ANXA6 (Annexin), Macaca mulatta [H9ESF6]

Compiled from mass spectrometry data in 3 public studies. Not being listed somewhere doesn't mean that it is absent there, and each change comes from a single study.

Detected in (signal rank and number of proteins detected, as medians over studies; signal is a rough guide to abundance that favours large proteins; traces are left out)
- aortic arch: no. 43 of 4800 (1 study)
- ovary: no. 46 of 4400 (1 study)
- lung: no. 56 of 6200 (1 study)
- fallopian tube: no. 64 of 6400 (1 study)
- spleen: no. 66 of 6400 (1 study)
- thyroid gland: no. 59 of 5000 (1 study)
- carotid artery: no. 58 of 4500 (1 study)
- pituitary gland: no. 76 of 7200 (1 study)
- cecum: no. 76 of 6500 (1 study)
- thymus: no. 88 of 6800 (1 study)
- stomach: no. 92 of 6600 (1 study)
- adrenal gland: no. 110 of 7100 (1 study)
- femoral vein: no. 78 of 3300 (1 study)
- ileocecum: no. 110 of 5300 (1 study)
- skin of back: no. 120 of 5300 (1 study)
- femoral artery: no. 99 of 3500 (1 study)
- uterus: no. 120 of 4800 (1 study)
- superior temporal gyrus: no. 130 of 6000 (1 study)
- hypothalamus: no. 150 of 6100 (1 study)
- hippocampus: no. 170 of 5800 (1 study)
- supramarginal gyrus: no. 200 of 6200 (1 study)
- facial skin: no. 170 of 3400 (1 study)
- kidney: no. 260 of 5900 (1 study)
- skeletal muscle: no. 160 of 2000 (1 study)
- duodenum: no. 300 of 5900 (1 study)
- heart: no. 230 of 3300 (1 study)
- frontal pole: no. 310 of 6000 (1 study)
- primary visual cortex: no. 140 of 1200 (1 study)
- liver: no. 290 of 4900 (1 study)
- entorhinal cortex: no. 160 of 1300 (1 study)
- dorsolateral prefrontal cortex: no. 160 of 1100 (1 study)
- pancreas: no. 610 of 5300 (1 study)
- seminal plasma: no. 350 of 1600 (1 study)